Arabidopsis thaliana LIM domain-containing protein WLIM1 (WLIM1)

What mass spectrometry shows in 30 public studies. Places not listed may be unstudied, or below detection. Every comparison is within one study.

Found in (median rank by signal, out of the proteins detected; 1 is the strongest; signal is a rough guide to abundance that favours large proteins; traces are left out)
- rosette	#890 of 2500 (1 study)
- leaf	#1400 of 3100 (7 studies, 940 to 2200)
- seedling	#1800 of 4800 (8 studies, middle half 1200 to 2600)
- whole plant	#1800 of 4800 (4 studies, 1400 to 2900)
- cell suspension culture	#1800 of 4800 (1 study)
- seed	#2900 of 7800 (1 study)
- shoot	#2500 of 5200 (2 studies, 1700 to 3200)
- leaf epidermis	#2200 of 3700 (1 study)
- leaf epidermis (Arabidopsis thaliana with Fusarium graminearum)	#2200 of 3600 (1 study)
- root	#2800 of 5700 (4 studies, 1600 to 4000)
- cultured cells	#2900 of 4700 (2 studies, 1300 to 4400)

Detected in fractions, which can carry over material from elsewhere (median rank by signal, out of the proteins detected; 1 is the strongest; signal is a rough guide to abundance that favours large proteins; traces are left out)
- seed, polysomes	#1800 of 6400 (1 study)

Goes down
- rosette leaves of hydroponically grown Arabidopsis thaliana Col-0 plants; simultaneous copper and iron deficiency vs control: 1.6× (n=4)
- seeds of Arabidopsis thaliana accession Cvi-0 vs seeds of Arabidopsis thaliana accession Col-0; Cvi-0 vs Col-0, imbibed seeds, monosomal fraction: 2.9× (n=3)
- seeds of Arabidopsis thaliana accession Cvi-0 vs seeds of Arabidopsis thaliana accession Col-0; Cvi-0 vs Col-0, imbibed seeds, polysomal fraction: 3.6× (n=3)
- 15-day-old Arabidopsis thaliana Col-0 seedlings grown on MS agar with 1% sucrose; cycloheximide (24 h) vs no cycloheximide (24 h), wild type: 1.8× (n=5)
- whole Arabidopsis thaliana plants; var1-1 mutant vs wild type, under cold stress at 12 °C: 2× (n=3)
- Arabidopsis thaliana Col-0 plants; carbon starvation vs control with carbon: 23× (n=4)
- Arabidopsis thaliana plants; carbon starvation vs control with carbon, in atg5 knockout: 6.1× (n=4)
- Arabidopsis thaliana plants; carbon starvation vs control with carbon, in atg7 knockout: 3× (n=4)
- Arabidopsis thaliana plants; carbon starvation vs control with carbon, in atg8 nine-gene mutant: 3.9× (n=4)